LOC107052389 4F5 domain-containing protein in Gallus gallus

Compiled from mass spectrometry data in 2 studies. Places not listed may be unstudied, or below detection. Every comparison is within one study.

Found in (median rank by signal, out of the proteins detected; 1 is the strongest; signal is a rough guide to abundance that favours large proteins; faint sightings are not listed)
brain; no. 3800 of 6300 (1 study)

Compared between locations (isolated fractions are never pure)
Gallus gallus embryo cells | migrasomes (collagen) vs cell body | 2.3x lower (n=3)
Gallus gallus embryo cells | migrasomes (trypsin) vs cell body | 2.7x lower (n=2)